## Acyl-carnitines in Caenorhabditis elegans embryos after parental exposure to Pseudomonas vranovensis or Escherichia coli HB101

Adult Caenorhabditis elegans were exposed to the soil bacterium Pseudomonas vranovensis BIGb0446, a natural pathogen of the worm, or fed the harmless laboratory food Escherichia coli HB101. Their embryos were then collected and profiled for acyl-carnitines by liquid chromatography–mass spectrometry. Parental exposure to this pathogen makes offspring more resistant to infection. That protection depends on raised expression of the cysteine synthases CYSL-1 and CYSL-2 and of the hypoxia-pathway regulator RHY-1.

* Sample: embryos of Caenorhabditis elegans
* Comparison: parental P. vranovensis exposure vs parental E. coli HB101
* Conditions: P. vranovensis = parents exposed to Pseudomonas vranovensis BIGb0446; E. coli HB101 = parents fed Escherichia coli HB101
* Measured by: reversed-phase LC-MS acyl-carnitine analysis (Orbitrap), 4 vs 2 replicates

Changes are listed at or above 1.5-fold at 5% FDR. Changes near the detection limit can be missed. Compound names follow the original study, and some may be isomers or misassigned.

Of 38 compounds compared, 6 were higher and 7 lower in “P. vranovensis” than in “E. coli HB101”.

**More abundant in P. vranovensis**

| name | fold | q |
| --- | --- | --- |
| CAR 18:1 | 6.7× | 3e-05 |
| CAR 12:1 | 3.7× | 6e-05 |
| CAR 19:0 | 1.9× | 0.02 |
| CAR 18:1;O | 1.9× | 0.007 |
| CAR 16:2 | 1.7× | 0.04 |
| CAR 5:0 | 1.6× | 0.04 |

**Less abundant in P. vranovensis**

| compound | fold | q |
| --- | --- | --- |
| CAR 12:0;O | 8.3× | 0.001 |
| CAR 16:0;O | 7.1× | 0.0004 |
| CAR 14:0;O | 5× | 0.0004 |
| CAR 9:0 | 2.5× | 0.001 |
| CAR 5:0;O | 2.1× | 0.02 |
| CAR 14:0 | 1.7× | 0.007 |

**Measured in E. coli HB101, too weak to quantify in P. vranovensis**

| compound | replicates detected |
| --- | --- |
| CAR 3:0;O | 2/2 |

Several hydroxylated acyl-carnitines (CAR 12:0;O, 14:0;O and 16:0;O) are strongly lower in embryos of exposed parents. Monounsaturated CAR 18:1 and CAR 12:1 are higher. Hydroxylated acyl-carnitines are usually minor species, so large fold changes among them rest on small signals.